## Samd4b – Sterile alpha motif domain containing 4B in Rattus norvegicus

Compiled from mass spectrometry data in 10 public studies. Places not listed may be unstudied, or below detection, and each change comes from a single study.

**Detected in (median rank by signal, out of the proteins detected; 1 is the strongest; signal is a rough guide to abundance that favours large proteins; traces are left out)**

  INS-1E cells	#3700 of 10000 (1 study)
  kidney tubules	#3000 of 5900 (1 study)
  heart primordium	#3300 of 7200 (1 study)
  spermatocytes	#2800 of 4300 (1 study)
  glomerulus	#3400 of 6200 (1 study)
  spermatids	#2900 of 4200 (1 study)
  primitive heart tube	#3700 of 7100 (1 study)
  neurointermediate lobe of pituitary	#3900 of 7300 (2 studies, 3800 to 4000)
  frontal cortex	#4300 of 6700 (1 study)
  spinal cord	#4700 of 6900 (2 studies, 4600 to 4800)

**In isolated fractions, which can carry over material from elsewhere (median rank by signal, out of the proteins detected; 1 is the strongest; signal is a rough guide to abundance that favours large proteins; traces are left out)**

  INS-1E cells, cytoplasm	#1900 of 6800 (1 study)

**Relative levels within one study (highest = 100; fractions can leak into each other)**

  fractions of INS-1E cells: cytoplasm 100, whole 38, nucleus 13, membranes 8

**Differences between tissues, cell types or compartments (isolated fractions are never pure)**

  cytoplasm vs total lysate — Rattus norvegicus INS-1E cells — 1.9-fold higher (n=3)
  membrane fraction vs total lysate — Rattus norvegicus INS-1E cells — 5.3-fold lower (n=3)
  nucleus vs total lysate — Rattus norvegicus INS-1E cells — 3-fold lower (n=3)

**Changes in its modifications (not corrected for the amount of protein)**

  S271 phosphorylation (D4A769): DNP vs untreated — differentiated rat L6 myotubes — 5.6-fold lower (n=4)